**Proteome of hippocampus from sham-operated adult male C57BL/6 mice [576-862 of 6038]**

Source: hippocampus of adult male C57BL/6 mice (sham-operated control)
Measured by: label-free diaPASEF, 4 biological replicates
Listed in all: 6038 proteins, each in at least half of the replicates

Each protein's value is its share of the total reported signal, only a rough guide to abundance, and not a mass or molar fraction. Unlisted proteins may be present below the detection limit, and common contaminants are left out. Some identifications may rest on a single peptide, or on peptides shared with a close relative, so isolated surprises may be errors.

gene name	protein id	description	abundance (ppm)
Rhob	P62746	Rho-related GTP-binding protein RhoB	350
Ppp1cc	P63087	Serine/threonine-protein phosphatase PP1-gamma catalytic subunit	350
Vps35	Q9EQH3	Vacuolar protein sorting-associated protein 35	350
Atp1a4	Q9WV27	Sodium/potassium-transporting ATPase subunit alpha-4	350
Idh1	O88844	Isocitrate dehydrogenase [NADP] cytoplasmic	340
Actbl2	Q8BFZ3	Beta-actin-like protein 2	340
Sgip1	Q8VD37	SH3-containing GRB2-like protein 3-interacting protein 1	340
Rbmxl1	Q91VM5	RNA binding motif protein, X-linked-like-1	340
Atp2b4	Q6Q477	Plasma membrane calcium-transporting ATPase 4	340
Scamp1	Q8K021	Secretory carrier-associated membrane protein 1	340
Pi4ka	E9Q3L2	Phosphatidylinositol 4-kinase alpha	340
Uqcr11	Q9CPX8	Cytochrome b-c1 complex subunit 10	340
Slc8a2	Q8K596	Sodium/calcium exchanger 2	340
Ndufs7	Q9DC70	NADH dehydrogenase [ubiquinone] iron-sulfur protein 7, mitochondrial	340
Ppa1	Q9D819	Inorganic pyrophosphatase	340
Etfb	Q9DCW4	Electron transfer flavoprotein subunit beta	340
Ctbp1	O88712	C-terminal-binding protein 1	340
Rps5	P97461	Small ribosomal subunit protein uS7	340
Lancl2	Q9JJK2	LanC-like protein 2	340
Zfhx3	Q61329	Zinc finger homeobox protein 3	340
Akr1b1	P45376	Aldo-keto reductase family 1 member B1	340
Prxl2a	Q9CYH2	Peroxiredoxin-like 2A	340
Dynll2	Q9D0M5	Dynein light chain 2, cytoplasmic	340
Aldh7a1	Q9DBF1	Alpha-aminoadipic semialdehyde dehydrogenase	340
Ube2d2	P62838	Ubiquitin-conjugating enzyme E2 D2	330
Klhl10	Q9D5V2	Kelch-like protein 10	330
Ndufv2	Q9D6J6	NADH dehydrogenase [ubiquinone] flavoprotein 2, mitochondrial	330
Nefh	P19246	Neurofilament heavy polypeptide	330
Auh	Q9JLZ3	Methylglutaconyl-CoA hydratase, mitochondrial	330
Actn2	Q9JI91	Alpha-actinin-2	330
Rida	P52760	2-iminobutanoate/2-iminopropanoate deaminase	330
Eno3	P21550	Beta-enolase	330
Septin9	Q80UG5	Septin-9	330
Ppp1r7	Q3UM45	Protein phosphatase 1 regulatory subunit 7	330
Calr	P14211	Calreticulin	330
Rab1b	Q9D1G1	Ras-related protein Rab-1B	330
Rab6b	P61294	Ras-related protein Rab-6B	330
Phf24	Q80TL4	PHD finger protein 24	330
Aak1	Q3UHJ0	AP2-associated protein kinase 1	330
Actr3b	Q641P0	Actin-related protein 3B	330
Myh10	Q61879	Myosin-10	330
Fxyd1	Q9Z239	Phospholemman	320
Ppp1cb	P62141	Serine/threonine-protein phosphatase PP1-beta catalytic subunit	320
Rps13	P62301	Small ribosomal subunit protein uS15	320
Rpl13	P47963	Large ribosomal subunit protein eL13	320
Ndufb7	Q9CR61	NADH dehydrogenase [ubiquinone] 1 beta subcomplex subunit 7	320
Cntnap1	O54991	Contactin-associated protein 1	320
Wipf3	P0C7L0	WAS/WASL-interacting protein family member 3	320
Rab3c	P62823	Ras-related protein Rab-3C	320
Rab18	P35293	Ras-related protein Rab-18	320
Slc17a6	Q8BLE7	Vesicular glutamate transporter 2	320
Dnal1	Q05A62	Dynein axonemal light chain 1	320
Cadm1	Q8R5M8	Cell adhesion molecule 1	320
Cd200	O54901	OX-2 membrane glycoprotein	320
Psat1	Q99K85	Phosphoserine aminotransferase	320
Pccb	Q99MN9	Propionyl-CoA carboxylase beta chain, mitochondrial	320
Atp8a1	P70704	Phospholipid-transporting ATPase IA	320
Mcu	Q3UMR5	Calcium uniporter protein, mitochondrial	320
Igsf8	Q8R366	Immunoglobulin superfamily member 8	310
Pafah1b1	P63005	Platelet-activating factor acetylhydrolase IB subunit beta	310
Cwf19l1	Q8CI33	CWF19-like protein 1	310
Cisd1	Q91WS0	CDGSH iron-sulfur domain-containing protein 1	310
Rpl6	P47911	Large ribosomal subunit protein eL6	310
Rab5c	P35278	Ras-related protein Rab-5C	310
Opa1	P58281	Dynamin-like GTPase OPA1, mitochondrial	310
Gria3	Q9Z2W9	Glutamate receptor 3	310
Otub1	Q7TQI3	Ubiquitin thioesterase OTUB1	310
Nars1	Q8BP47	Asparagine--tRNA ligase, cytoplasmic	310
Mtnr1a	Q61184	Melatonin receptor type 1A	310
Pc	Q05920	Pyruvate carboxylase, mitochondrial	310
Tspan2	Q922J6	Tetraspanin-2	310
Serpina3a	Q6P4P1	Serine protease inhibitor A3A	310
Afg3l2	Q8JZQ2	Mitochondrial inner membrane m-AAA protease component AFG3L2	310
Gsto1	O09131	Glutathione S-transferase omega-1	310
Prnp	P04925	Major prion protein	300
Cadm4	Q8R464	Cell adhesion molecule 4	300
Chd4	Q6PDQ2	Chromodomain-helicase-DNA-binding protein 4	300
Arpc5	Q9CPW4	Actin-related protein 2/3 complex subunit 5	300
Tmsb4x	P20065	Thymosin beta-4	300
Letm1	Q9Z2I0	Mitochondrial proton/calcium exchanger protein	300
Tktl1	Q99MX0	Transketolase-like protein 1	300
Kif2a	P28740	Kinesin-like protein KIF2A	300
Ndufb11	O09111	NADH dehydrogenase [ubiquinone] 1 beta subcomplex subunit 11, mitochondrial	300
Ppid	Q9CR16	Peptidyl-prolyl cis-trans isomerase D	300
Mapre1	Q61166	Microtubule-associated protein RP/EB family member 1	300
Slc2a1	P17809	Solute carrier family 2, facilitated glucose transporter member 1	300
Cmpk2	Q3U5Q7	UMP-CMP kinase 2, mitochondrial	300
Cnot3	Q8K0V4	CCR4-NOT transcription complex subunit 3	300
Dctn2	Q99KJ8	Dynactin subunit 2	300
Hspa1l	P16627	Heat shock 70 kDa protein 1-like	300
Rpl12	P35979	Large ribosomal subunit protein uL11	300
Ddx17	Q501J6	Probable ATP-dependent RNA helicase DDX17	300
Phyhip	Q8K0S0	Phytanoyl-CoA hydroxylase-interacting protein	290
Dab2ip	Q3UHC7	Disabled homolog 2-interacting protein	290
Rab3d	P35276	Ras-related protein Rab-3D	290
Rph3a	P47708	Rabphilin-3A	290
Rala	P63321	Ras-related protein Ral-A	290
Kbtbd11	Q8BNW9	Kelch repeat and BTB domain-containing protein 11	290
Srsf1	Q6PDM2	Serine/arginine-rich splicing factor 1	290
Nudt3	Q9JI46	Diphosphoinositol polyphosphate phosphohydrolase 1	290
Rab35	Q6PHN9	Ras-related protein Rab-35	290
Prrt1	O35449	Proline-rich transmembrane protein 1	290
Baiap2	Q8BKX1	BAR/IMD domain-containing adapter protein 2	290
Baalc	Q8VHV1	Brain and acute leukemia cytoplasmic protein	290
Gja1	P23242	Gap junction alpha-1 protein	290
Dlg3	P70175	Disks large homolog 3	290
Actr1b	Q8R5C5	Beta-centractin	290
Rps7	P62082	Small ribosomal subunit protein eS7	290
Cyb5b	Q9CQX2	Cytochrome b5 type B	290
Pals2	Q9JLB0	Protein PALS2	290
Dmtn	Q9WV69	Dematin	290
Ppp1r9b	Q6R891	Neurabin-2	290
Tanc2	A2A690	Protein TANC2	290
Ptk2b	Q9QVP9	Protein-tyrosine kinase 2-beta	290
Atp5mj	P56379	ATP synthase F(0) complex subunit j, mitochondrial	290
Rpl27a	P14115	Large ribosomal subunit protein uL15	290
Chchd3	Q9CRB9	MICOS complex subunit Mic19	290
Acp1	Q9D358	Low molecular weight phosphotyrosine protein phosphatase	280
Hrob	Q32P12	Homologous recombination OB-fold protein	280
Cox6a1	P43024	Cytochrome c oxidase subunit 6A1, mitochondrial	280
Nipsnap2	O55126	Protein NipSnap homolog 2	280
Cct4	P80315	T-complex protein 1 subunit delta	280
Pea15	Q62048	Astrocytic phosphoprotein PEA-15	280
Myl12b	Q3THE2	Myosin regulatory light chain 12B	280
Pdxp	P60487	Chronophin	280
Sar1b	Q9CQC9	Small COPII coat GTPase SAR1B	280
Nt5dc3	Q3UHB1	5'-nucleotidase domain-containing protein 3	280
Elp1	Q7TT37	Elongator complex protein 1	280
Vapa	Q9WV55	Vesicle-associated membrane protein-associated protein A	280
Plcb1	Q9Z1B3	1-phosphatidylinositol 4,5-bisphosphate phosphodiesterase beta-1	280
Ugp2	Q91ZJ5	UTP--glucose-1-phosphate uridylyltransferase	280
Psma4	Q9R1P0	Proteasome subunit alpha type-4	280
Septin11	Q8C1B7	Septin-11	280
Cnih2	O35089	Protein cornichon homolog 2	280
Rpl4	Q9D8E6	Large ribosomal subunit protein uL4	280
Sh3glb2	Q8R3V5	Endophilin-B2	280
Pls3	Q99K51	Plastin-3	280
Reep5	Q60870	Receptor expression-enhancing protein 5	280
Pld3	O35405	5'-3' exonuclease PLD3	280
Idh2	P54071	Isocitrate dehydrogenase [NADP], mitochondrial	270
Nrcam	Q810U4	Neuronal cell adhesion molecule	270
Adam22	Q9R1V6	Disintegrin and metalloproteinase domain-containing protein 22	270
Cyria	Q8BHZ0	CYFIP-related Rac1 interactor A	270
Atg2b	Q80XK6	Autophagy-related protein 2 homolog B	270
Pak1	O88643	Serine/threonine-protein kinase PAK 1	270
Pdhx	Q8BKZ9	Pyruvate dehydrogenase protein X component, mitochondrial	270
Psmb6	Q60692	Proteasome subunit beta type-6	270
Hdhd2	Q3UGR5	Haloacid dehalogenase-like hydrolase domain-containing protein 2	270
Nptx1	Q62443	Neuronal pentraxin-1	270
Coro2b	Q8BH44	Coronin-2B	270
Cdc42	P60766	Cell division control protein 42 homolog	270
Matr3	Q8K310	Matrin-3	270
Aqp4	P55088	Aquaporin-4	270
Pcbp2	Q61990	Poly(rC)-binding protein 2	270
Gnas	P63094	Guanine nucleotide-binding protein G(s) subunit alpha isoforms short	270
Uqcrh	P99028	Cytochrome b-c1 complex subunit 6, mitochondrial	270
Rps19	Q9CZX8	Small ribosomal subunit protein eS19	270
Snrpg	P62309	Small nuclear ribonucleoprotein G	270
Necap1	Q9CR95	Adaptin ear-binding coat-associated protein 1	270
Rps3a	P97351	Small ribosomal subunit protein eS1	270
Gphn	Q8BUV3	Gephyrin	270
Maoa	Q64133	Amine oxidase [flavin-containing] A	270
Lap3	Q9CPY7	Cytosol aminopeptidase	270
Ppp2r2a	Q6P1F6	Serine/threonine-protein phosphatase 2A 55 kDa regulatory subunit B alpha isoform	270
Rhoa	Q9QUI0	Transforming protein RhoA	270
Elob	P62869	Elongin-B	260
Arhgap1	Q5FWK3	Rho GTPase-activating protein 1	260
Srcin1	Q9QWI6	SRC kinase signaling inhibitor 1	260
Tmem65	Q4VAE3	Transmembrane protein 65	260
Gria1	P23818	Glutamate receptor 1	260
Gnai1	B2RSH2	Guanine nucleotide-binding protein G(i) subunit alpha-1	260
Mocs3	A2BDX3	Adenylyltransferase and sulfurtransferase MOCS3	260
Rock2	P70336	Rho-associated protein kinase 2	260
Actn4	P57780	Alpha-actinin-4	260
Dclk1	Q9JLM8	Serine/threonine-protein kinase DCLK1	260
Prkca	P20444	Protein kinase C alpha type	260
Pip5k1c	O70161	Phosphatidylinositol 4-phosphate 5-kinase type-1 gamma	260
Nherf1	P70441	Na(+)/H(+) exchange regulatory cofactor NHE-RF1	260
Ahsa1	Q8BK64	Activator of 90 kDa heat shock protein ATPase homolog 1	260
Acat2	Q8CAY6	Acetyl-CoA acetyltransferase, cytosolic	260
Scn2a	B1AWN6	Sodium channel protein type 2 subunit alpha	260
Hnrnpm	Q9D0E1	Heterogeneous nuclear ribonucleoprotein M	260
Lancl1	O89112	Glutathione S-transferase LANCL1	260
Hagh	Q99KB8	Hydroxyacylglutathione hydrolase, mitochondrial	260
Arl3	Q9WUL7	ADP-ribosylation factor-like protein 3	260
Dmxl2	Q8BPN8	DmX-like protein 2	260
Glod4	Q9CPV4	Glyoxalase domain-containing protein 4	260
Arl6ip1	Q9JKW0	ADP-ribosylation factor-like protein 6-interacting protein 1	260
Srsf7	Q8BL97	Serine/arginine-rich splicing factor 7	260
Dpysl5	Q9EQF6	Dihydropyrimidinase-related protein 5	260
Ca4	Q64444	Carbonic anhydrase 4	260
Synpo	Q8CC35	Synaptopodin	260
Ppme1	Q8BVQ5	Protein phosphatase methylesterase 1	260
Rpl14	Q9CR57	Large ribosomal subunit protein eL14	260
Ube2l3	P68037	Ubiquitin-conjugating enzyme E2 L3	260
Hp1bp3	Q3TEA8	Heterochromatin protein 1-binding protein 3	250
Rogdi	Q3TDK6	Protein rogdi homolog	250
Lrrc47	Q505F5	Leucine-rich repeat-containing protein 47	250
Tcp1	P11983	T-complex protein 1 subunit alpha	250
Mapk3	Q63844	Mitogen-activated protein kinase 3	250
Ttyh1	Q9D3A9	Protein tweety homolog 1	250
Odr4	Q4PJX1	Protein odr-4 homolog	250
Tomm70	Q9CZW5	Mitochondrial import receptor subunit TOM70	250
Sars1	P26638	Serine--tRNA ligase, cytoplasmic	250
Sumo3	Q9Z172	Small ubiquitin-related modifier 3	250
Abi1	Q8CBW3	Abl interactor 1	250
Grk2	Q99MK8	Beta-adrenergic receptor kinase 1	250
Srsf3	P84104	Serine/arginine-rich splicing factor 3	250
Myl6	Q60605	Myosin light polypeptide 6	250
Eif4h	Q9WUK2	Eukaryotic translation initiation factor 4H	250
Map2k1	P31938	Dual specificity mitogen-activated protein kinase kinase 1	250
Rps23	P62267	Small ribosomal subunit protein uS12	250
Scrn2	Q8VCA8	Secernin-2	250
Maob	Q8BW75	Amine oxidase [flavin-containing] B	250
Map4	P27546	Microtubule-associated protein 4	250
Tmod2	Q9JKK7	Tropomodulin-2	250
Hprt1	P00493	Hypoxanthine-guanine phosphoribosyltransferase	250
Get3	O54984	ATPase GET3	240
Ahcy	P50247	Adenosylhomocysteinase	240
Ppp1ca	P62137	Serine/threonine-protein phosphatase PP1-alpha catalytic subunit	240
Kras	P32883	GTPase KRas	240
Bcas1	Q80YN3	Breast carcinoma-amplified sequence 1 homolog	240
Prkce	P16054	Protein kinase C epsilon type	240
Vapb	Q9QY76	Vesicle-associated membrane protein-associated protein B	240
Stum	Q0VBF8	Protein stum homolog	240
Mpc1	P63030	Mitochondrial pyruvate carrier 1	240
Epb41l2	O70318	Band 4.1-like protein 2	240
Comt	O88587	Catechol O-methyltransferase	240
Slc32a1	O35633	Vesicular inhibitory amino acid transporter	240
Ndrg3	Q9QYF9	Protein NDRG3	240
Cndp2	Q9D1A2	Cytosolic non-specific dipeptidase	240
Vps29	Q9QZ88	Vacuolar protein sorting-associated protein 29	240
Elavl1	P70372	ELAV-like protein 1	240
Tecr	Q9CY27	Very-long-chain enoyl-CoA reductase	240
Usp14	Q9JMA1	Ubiquitin carboxyl-terminal hydrolase 14	240
Nrxn1	Q9CS84	Neurexin-1	240
Plec	Q9QXS1	Plectin	240
Ass1	P16460	Argininosuccinate synthase	240
Tardbp	Q921F2	TAR DNA-binding protein 43	240
Rpl13a	P19253	Large ribosomal subunit protein uL13	240
Cdh2	P15116	Cadherin-2	240
Hdgfl3	Q9JMG7	Hepatoma-derived growth factor-related protein 3	240
Epdr1	Q99M71	Mammalian ependymin-related protein 1	240
Gstp2	P46425	Glutathione S-transferase P 2	240
Suclg1	Q9WUM5	Succinate--CoA ligase [ADP/GDP-forming] subunit alpha, mitochondrial	240
Aldh1l1	Q8R0Y6	Cytosolic 10-formyltetrahydrofolate dehydrogenase	240
Psmb4	P99026	Proteasome subunit beta type-4	240
Rps15a	P62245	Small ribosomal subunit protein uS8	240
Cacybp	Q9CXW3	Calcyclin-binding protein	240
Ndufb1	P0DN34	NADH dehydrogenase [ubiquinone] 1 beta subcomplex subunit 1	240
Dnaja2	Q9QYJ0	DnaJ homolog subfamily A member 2	240
Atp1b3	P97370	Sodium/potassium-transporting ATPase subunit beta-3	240
Enoph1	Q8BGB7	Enolase-phosphatase E1	240
Rpl28	P41105	Large ribosomal subunit protein eL28	230
Srm	Q64674	Spermidine synthase	230
Ndufa6	Q9CQZ5	NADH dehydrogenase [ubiquinone] 1 alpha subcomplex subunit 6	230
Negr1	Q80Z24	Neuronal growth regulator 1	230
Nebl	Q9DC07	LIM zinc-binding domain-containing Nebulette	230
Anxa7	Q07076	Annexin A7	230
Cdc37	Q61081	Hsp90 co-chaperone Cdc37	230
Rpl23a	P62751	Large ribosomal subunit protein uL23	230
Lxn	P70202	Latexin	230
Hnrnpl	Q8R081	Heterogeneous nuclear ribonucleoprotein L	230
Ctsd	P18242	Cathepsin D	230
Rpl19	P84099	Large ribosomal subunit protein eL19	230
Sh3bgrl	Q9JJU8	Adapter Sh3bgrl	230
Brk1	Q91VR8	Protein BRICK1	230
Ap3b2	Q9JME5	AP-3 complex subunit beta-2	230
Nsfl1c	Q9CZ44	NSFL1 cofactor p47	230
Gna11	P21278	Guanine nucleotide-binding protein subunit alpha-11	230
Bsg	P18572	Basigin	230
Hnrnpa1	P49312	Heterogeneous nuclear ribonucleoprotein A1	230
Mtco1	P00397	Cytochrome c oxidase subunit 1	230
Rps10	P63325	Small ribosomal subunit protein eS10	230
Slc6a1	P31648	Sodium- and chloride-dependent GABA transporter 1	230
Tomm20	Q9DCC8	Mitochondrial import receptor subunit TOM20 homolog	230
Coch	Q62507	Cochlin	220
G6pc3	Q6NSQ9	Glucose-6-phosphatase 3	220
Psma1	Q9R1P4	Proteasome subunit alpha type-1	220
Gps1	Q99LD4	COP9 signalosome complex subunit 1	220
Rab5b	P61021	Ras-related protein Rab-5B	220
Oat	P29758	Ornithine aminotransferase, mitochondrial	220
Flot1	O08917	Flotillin-1	220
Dync1i1	O88485	Cytoplasmic dynein 1 intermediate chain 1	220
Rps11	P62281	Small ribosomal subunit protein uS17	220
Ak3	Q9WTP7	GTP:AMP phosphotransferase AK3, mitochondrial	220
Psmc3	O88685	26S proteasome regulatory subunit 6A	220